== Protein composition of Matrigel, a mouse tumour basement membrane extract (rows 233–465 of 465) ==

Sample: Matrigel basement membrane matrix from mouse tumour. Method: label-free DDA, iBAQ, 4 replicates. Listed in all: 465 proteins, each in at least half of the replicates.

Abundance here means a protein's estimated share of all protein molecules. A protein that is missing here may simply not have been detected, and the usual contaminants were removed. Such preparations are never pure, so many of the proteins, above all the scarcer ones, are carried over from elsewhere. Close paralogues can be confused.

gene_name	protein	abundance (ppm)	seen_in
Glb1	Beta-galactosidase	50	3/4
Plrg1	Pleiotropic regulator 1	50	4/4
Eef1b	Elongation factor 1-beta	50	3/4
Strbp	Spermatid perinuclear RNA-binding protein	50	3/4
Hnrnpc	Heterogeneous nuclear ribonucleoproteins C1/C2	49	4/4
Ran/Rasl2-9	GTP-binding nuclear protein Ran	49	4/4
Rbm12	RNA-binding protein 12	49	4/4
Sec23b	Protein transport protein Sec23B	49	4/4
Dab2	Disabled homolog 2	48	4/4
Ap2b1	AP-2 complex subunit beta	48	4/4
Rps21	Small ribosomal subunit protein eS21	47	2/4
Lmnb2	Lamin-B2	46	4/4
Snw1	SNW domain-containing protein 1	45	4/4
Atp5f1c	ATP synthase F(1) complex subunit gamma, mitochondrial	45	4/4
Ubap2l	Ubiquitin-associated protein 2-like	44	4/4
Hsp90aa1	Heat shock protein HSP 90-alpha	43	4/4
Plod3	Multifunctional procollagen lysine hydroxylase and glycosyltransferase LH3	43	4/4
Sf1	Splicing factor 1	42	4/4
Cltc	Clathrin heavy chain 1	42	4/4
P4ha1	Prolyl 4-hydroxylase subunit alpha-1	41	4/4
Calu	Calumenin	41	4/4
Rab1a/Rab10/Rab1b/…	Ras-related protein Rab-1A	41	3/4
Rbm14	RNA-binding protein 14	41	3/4
Galk1	Galactokinase	41	3/4
P4ha2	Prolyl 4-hydroxylase subunit alpha-2	39	4/4
Srsf3	Serine/arginine-rich splicing factor 3	39	3/4
Hnrnpa0	Heterogeneous nuclear ribonucleoprotein A0	38	3/4
Tsg101	Tumor susceptibility gene 101 protein	38	4/4
Ganab	Neutral alpha-glucosidase AB	38	4/4
Prps1/Prps2	Ribose-phosphate pyrophosphokinase 1	37	4/4
Tpi1	Triosephosphate isomerase	37	3/4
U2af1	Splicing factor U2AF 35 kDa subunit	36	3/4
Plec	Plectin	35	4/4
Rpl32	Large ribosomal subunit protein eL32	35	2/4
Tkt	Transketolase	34	4/4
Golga2	Golgin subfamily A member 2	34	4/4
Rpl9	Large ribosomal subunit protein uL6	34	4/4
Rpl5	Large ribosomal subunit protein uL18	33	3/4
Flna	Filamin-A	33	4/4
Tial1/Tia1	Nucleolysin TIAR	33	3/4
C4b	Complement C4-B	32	4/4
Myef2	Myelin expression factor 2	31	4/4
Ctsd	Cathepsin D	30	3/4
Grb2	Growth factor receptor-bound protein 2	30	4/4
Anxa7	Annexin A7	30	4/4
Etfb	Electron transfer flavoprotein subunit beta	30	3/4
Ppib	Peptidyl-prolyl cis-trans isomerase B	30	3/4
Eif3f	Eukaryotic translation initiation factor 3 subunit F	30	3/4
Clta	Clathrin light chain A	29	2/4
Sdhb	Succinate dehydrogenase [ubiquinone] iron-sulfur subunit, mitochondrial	29	4/4
Arpc3	Actin-related protein 2/3 complex subunit 3	29	4/4
Hnrnpl	Heterogeneous nuclear ribonucleoprotein L	29	4/4
Numa1	Nuclear mitotic apparatus protein 1	29	4/4
Sdha	Succinate dehydrogenase [ubiquinone] flavoprotein subunit, mitochondrial	28	4/4
Pgam1/Pgam2	Phosphoglycerate mutase 1	28	4/4
Rps19	Small ribosomal subunit protein eS19	28	3/4
Vcam1	Vascular cell adhesion protein 1	28	4/4
Fbxo2	F-box only protein 2	28	3/4
Uggt1	UDP-glucose:glycoprotein glucosyltransferase 1	28	4/4
Hyou1	Hypoxia up-regulated protein 1	27	4/4
Fxr1/Fmr1/Fxr2	RNA-binding protein FXR1	27	4/4
Rars1	Arginine--tRNA ligase, cytoplasmic	27	4/4
Sptbn1	Spectrin beta chain, non-erythrocytic 1	27	4/4
Golga3	Golgin subfamily A member 3	26	4/4
Pga5	Pepsin A-5	26	3/4
Qars1	Glutamine--tRNA ligase	26	4/4
Ftl1	Ferritin light chain 1	25	3/4
Sall4	Sal-like protein 4	25	4/4
Tollip	Toll-interacting protein	25	4/4
Sf3a3	Splicing factor 3A subunit 3	25	3/4
Rbpms	RNA-binding protein with multiple splicing	25	3/4
Ddx5	Probable ATP-dependent RNA helicase DDX5	25	4/4
Ndufv2	NADH dehydrogenase [ubiquinone] flavoprotein 2, mitochondrial	24	4/4
Cs	Citrate synthase, mitochondrial	24	4/4
Dctn2	Dynactin subunit 2	24	3/4
Efemp2	EGF-containing fibulin-like extracellular matrix protein 2	24	4/4
Dlat	Dihydrolipoyllysine-residue acetyltransferase component of pyruvate dehydrogenase complex, mitochondrial	23	4/4
Lipg	Endothelial lipase	23	4/4
Eef1e1	Eukaryotic translation elongation factor 1 epsilon-1	23	3/4
Colgalt1	Procollagen galactosyltransferase 1	23	4/4
Cct4	T-complex protein 1 subunit delta	23	4/4
Serpina3k	Serine protease inhibitor A3K	23	3/4
C4bpa	C4b-binding protein	22	3/4
Rpl22	Large ribosomal subunit protein eL22	22	2/4
Ncl	Nucleolin	21	4/4
Pdia4	Protein disulfide-isomerase A4	21	4/4
Upf1	Regulator of nonsense transcripts 1	20	4/4
Farsa	Phenylalanine--tRNA ligase alpha subunit	20	4/4
Dnaja2	DnaJ homolog subfamily A member 2	20	4/4
Sf3a1	Splicing factor 3A subunit 1	20	4/4
Psap	Prosaposin	19	3/4
Cstf2/Cstf2t	Cleavage stimulation factor subunit 2	19	4/4
Caprin1	Caprin-1	19	4/4
Prpf19	Pre-mRNA-processing factor 19	19	3/4
Sec31a	Protein transport protein Sec31A	18	4/4
Psmd8	26S proteasome non-ATPase regulatory subunit 8	18	3/4
Dlst	Dihydrolipoyllysine-residue succinyltransferase component of 2-oxoglutarate dehydrogenase complex, mitochondrial	18	3/4
Mrpl12	Large ribosomal subunit protein bL12m	18	2/4
Dcp1a	mRNA-decapping enzyme 1A	18	4/4
Hnrnpd	Heterogeneous nuclear ribonucleoprotein D0	17	3/4
Gpx4	Phospholipid hydroperoxide glutathione peroxidase GPX4	17	3/4
Tcn2	Transcobalamin-2	16	4/4
Lrp2	Low-density lipoprotein receptor-related protein 2	16	4/4
Gstp2/Gstp1	Glutathione S-transferase P 2	16	2/4
Ybx1	Y-box-binding protein 1	16	2/4
Kpnb1	Importin subunit beta-1	16	4/4
Psmd1	26S proteasome non-ATPase regulatory subunit 1	15	4/4
Ndufs1	NADH-ubiquinone oxidoreductase 75 kDa subunit, mitochondrial	15	4/4
Mvp	Major vault protein	15	4/4
Rplp0	Large ribosomal subunit protein uL10	15	3/4
Rad23b	UV excision repair protein RAD23 homolog B	14	4/4
Raver1	Ribonucleoprotein PTB-binding 1	14	4/4
Cat	Catalase	14	4/4
Cpsf6	Cleavage and polyadenylation specificity factor subunit 6	14	4/4
Tmpo	Lamina-associated polypeptide 2, isoforms beta/delta/epsilon/gamma	14	3/4
Tardbp	TAR DNA-binding protein 43	14	3/4
Actn4	Alpha-actinin-4	13	4/4
Ywhag	14-3-3 protein gamma	13	3/4
Pdcd6ip	Programmed cell death 6-interacting protein	13	4/4
Pltp	Phospholipid transfer protein	13	3/4
Sec23ip	SEC23-interacting protein	13	3/4
Eif4a3/Eif4a2	Eukaryotic initiation factor 4A-III	13	2/4
Rbm39	RNA-binding protein 39	12	3/4
Cfl1	Cofilin-1	12	3/4
Upp1	Uridine phosphorylase 1	12	2/4
Hcfc1	Host cell factor 1	12	4/4
Dld	Dihydrolipoyl dehydrogenase, mitochondrial	12	3/4
Lars1	Leucine--tRNA ligase, cytoplasmic	12	4/4
Ppp2r2a	Serine/threonine-protein phosphatase 2A 55 kDa regulatory subunit B alpha isoform	11	4/4
Smarca4	SWI/SNF-related matrix-associated actin-dependent regulator of chromatin subfamily A member 4	11	4/4
Ehd1	EH domain-containing protein 1	11	3/4
Etfdh	Electron transfer flavoprotein-ubiquinone oxidoreductase, mitochondrial	11	4/4
Stip1	Stress-induced-phosphoprotein 1	11	3/4
Prpf8	Pre-mRNA-processing-splicing factor 8	11	4/4
Cct6a	T-complex protein 1 subunit zeta	11	4/4
Myh10	Myosin-10	10	4/4
Mov10	Putative helicase MOV-10	10	3/4
Acat1	Acetyl-CoA acetyltransferase, mitochondrial	10	3/4
Uso1	General vesicular transport factor p115	10	4/4
Wars1	Tryptophan--tRNA ligase, cytoplasmic	9.7	4/4
Tagln2	Transgelin-2	9.6	2/4
Sar1a/Sar1b	Small COPII coat GTPase SAR1A	9.5	3/4
Nedd4	E3 ubiquitin-protein ligase NEDD4	9.4	4/4
Cops5	COP9 signalosome complex subunit 5	9.4	2/4
Copb1	Coatomer subunit beta	9.4	4/4
Crkl	Crk-like protein	9.3	3/4
Vps35	Vacuolar protein sorting-associated protein 35	9.3	3/4
Hdac1/Hdac3/Hdac2	Histone deacetylase 1	9.2	2/4
Tln1	Talin-1	9	4/4
Snrpa	U1 small nuclear ribonucleoprotein A	8.8	2/4
Ppp2r1a	Serine/threonine-protein phosphatase 2A 65 kDa regulatory subunit A alpha isoform	8.5	3/4
Rps7	Small ribosomal subunit protein eS7	8.4	2/4
Mthfd1	C-1-tetrahydrofolate synthase, cytoplasmic	8.3	4/4
Ddx17	Probable ATP-dependent RNA helicase DDX17	8.2	3/4
Vars1	Valine--tRNA ligase	7.5	4/4
Cpsf7	Cleavage and polyadenylation specificity factor subunit 7	7.5	4/4
Bsg	Basigin	7.4	2/4
Idh3a	Isocitrate dehydrogenase [NAD] subunit alpha, mitochondrial	7.4	2/4
Dync1h1	Cytoplasmic dynein 1 heavy chain 1	7.3	4/4
Ipo5	Importin-5	7.1	3/4
Mapk3	Mitogen-activated protein kinase 3	6.7	3/4
Pgm1	Phosphoglucomutase-1	6.6	3/4
Hnrnpul2	Heterogeneous nuclear ribonucleoprotein U-like protein 2	6.6	3/4
Igf2bp1	Insulin-like growth factor 2 mRNA-binding protein 1	6.5	3/4
Lama2	Laminin subunit alpha-2	6.5	4/4
Cacybp	Calcyclin-binding protein	6.4	4/4
Col7a1	Collagen alpha-1(VII) chain	5.9	4/4
Eps15	Epidermal growth factor receptor substrate 15	5.8	3/4
Nop56	Nucleolar protein 56	5.8	3/4
Eif4g1	Eukaryotic translation initiation factor 4 gamma 1	5.7	3/4
Rock1	Rho-associated protein kinase 1	5.6	4/4
Eif3a	Eukaryotic translation initiation factor 3 subunit A	5.5	4/4
Sptb	Spectrin beta chain, erythrocytic	5.4	4/4
Cct8	T-complex protein 1 subunit theta	5.3	3/4
Dnpep	Aspartyl aminopeptidase	5.3	2/4
Pgam5	Serine/threonine-protein phosphatase PGAM5, mitochondrial	5.2	2/4
Tpm3/Tpm1	Tropomyosin alpha-3 chain	5.2	2/4
Cct3	T-complex protein 1 subunit gamma	5	2/4
Ccar2	Cell cycle and apoptosis regulator protein 2	5	4/4
Dnm2	Dynamin-2	4.7	3/4
Aldh2	Aldehyde dehydrogenase, mitochondrial	4.7	2/4
Sparcl1	SPARC-like protein 1	4.6	2/4
Fip1l1	Pre-mRNA 3'-end-processing factor FIP1	4.5	2/4
Rbm27/Rbm26	RNA-binding protein 27	4.4	4/4
Spta1	Spectrin alpha chain, erythrocytic 1	4.3	4/4
Xpo1	Exportin-1	4.3	3/4
Prpf40a	Pre-mRNA-processing factor 40 homolog A	4	2/4
Bgn	Biglycan	3.8	2/4
Cct5	T-complex protein 1 subunit epsilon	3.8	2/4
Smarcc1	SWI/SNF complex subunit SMARCC1	3.7	3/4
Rbfox2/Rbfox1	RNA binding protein fox-1 homolog 2	3.6	3/4
Zcchc8	Zinc finger CCHC domain-containing protein 8	3.5	2/4
Gga2	ADP-ribosylation factor-binding protein GGA2	3.5	3/4
Col12a1	Collagen alpha-1(XII) chain	3.5	4/4
Capns1	Calpain small subunit 1	3.3	2/4
Psmd14	26S proteasome non-ATPase regulatory subunit 14	3.3	2/4
Eif3l	Eukaryotic translation initiation factor 3 subunit L	3.1	2/4
Ddx3x/D1Pas1/Ddx3y	ATP-dependent RNA helicase DDX3X	3.1	3/4
Prrc2a	Protein PRRC2A	2.9	3/4
Nes	Nestin	2.9	4/4
Mcm4	DNA replication licensing factor MCM4	2.7	2/4
Atxn10	Ataxin-10	2.6	2/4
Nup155	Nuclear pore complex protein Nup155	2.6	2/4
Cct7	T-complex protein 1 subunit eta	2.5	2/4
Trim28	Transcription intermediary factor 1-beta	2.4	2/4
Slc4a1	Band 3 anion transport protein	2.4	2/4
Sf3b3	Splicing factor 3B subunit 3	2.4	4/4
P3h4	Endoplasmic reticulum protein SC65	2.4	3/4
Dctn1	Dynactin subunit 1	2.3	3/4
Ap2m1	AP-2 complex subunit mu	2.2	2/4
Tom1	Target of Myb1 membrane trafficking protein	2.1	2/4
Ncoa5	Nuclear receptor coactivator 5	2.1	2/4
Rbm10	RNA-binding protein 10	2	2/4
Plbd2	Putative phospholipase B-like 2	2	2/4
Nop58	Nucleolar protein 58	1.7	2/4
Uba1/Uba1y	Ubiquitin-like modifier-activating enzyme 1	1.6	2/4
Cpsf1	Cleavage and polyadenylation specificity factor subunit 1	1.5	3/4
Mcm5	DNA replication licensing factor MCM5	1.5	2/4
Ap2a2	AP-2 complex subunit alpha-2	1.5	2/4
Rbm25	RNA-binding protein 25	1.4	2/4
Myh3/Myh4/Myh1	Myosin-3	1.4	2/4
Col6a1	Collagen alpha-1(VI) chain	1.3	4/4
Cct2	T-complex protein 1 subunit beta	1.3	3/4
Psmc3	26S proteasome regulatory subunit 6A	1.3	2/4
Sec24a	Protein transport protein Sec24A	1.2	2/4
Gigyf2	GRB10-interacting GYF protein 2	1.1	3/4
Gcc1	GRIP and coiled-coil domain-containing protein 1	1.1	2/4
Col1a1	Collagen alpha-1(I) chain	0.66	3/4
Stat3	Signal transducer and activator of transcription 3	0.64	2/4
Flnc	Filamin-C	0.6	3/4
Nup214	Nuclear pore complex protein Nup214	0.55	2/4
Psmd2	26S proteasome non-ATPase regulatory subunit 2	0.49	2/4
Cse1l	Exportin-2	0.29	2/4